**Drosophila melanogaster Polypeptide N-acetylgalactosaminyltransferase 5 (Pgant5)**

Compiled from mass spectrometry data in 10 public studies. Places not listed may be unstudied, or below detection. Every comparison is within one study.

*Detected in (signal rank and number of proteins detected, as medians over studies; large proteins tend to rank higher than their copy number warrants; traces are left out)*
- male accessory gland — rank 640 of 1500 (1 study)
- midgut — rank 900 of 2400 (1 study)
- larva — rank 2200 of 5100 (2 studies, 1800 to 2600)
- prepupa — rank 2600 of 6900 (1 study)
- whole body — rank 2400 of 4900 (2 studies, 1800 to 3000)
- testis — rank 3500 of 5700 (1 study)

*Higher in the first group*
- POLγ exonuclease-deficient mtDNA mutator vs tamas wild-type control [fat body of third instar Drosophila melanogaster larvae]: 1.6-fold (n=4)
- Fl(2)d knockdown vs lacZ control knockdown [Drosophila S2R+ cells]: 1.7-fold (n=4)

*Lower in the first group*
- P. entomophila infection (16 h) vs uninfected [dissected guts of adult female Drosophila melanogaster]: 1.9-fold (n=5)

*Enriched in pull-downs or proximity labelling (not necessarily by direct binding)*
- Golgi Mgat2-TurboID vs cytosolic V5-TurboID labeling [NeutrAvidin pull-downs of biotinylated proteins from fat body of Drosophila melanogaster larvae 0 h after wing imaginal disc ablation]: 21-fold (n=3)
- ER BirA*G3-ER vs cytosolic V5-TurboID labeling [NeutrAvidin pull-downs of biotinylated proteins from fat body of Drosophila melanogaster larvae 0 h after wing imaginal disc ablation]: 8.5-fold (n=3)
- Golgi Mgat2-TurboID vs lacZ without TurboID [NeutrAvidin pull-downs of biotinylated proteins from fat body of non-ablated Drosophila melanogaster larvae, sampled at the 0 h time point]: quantified only in Golgi Mgat2-TurboID (n=3)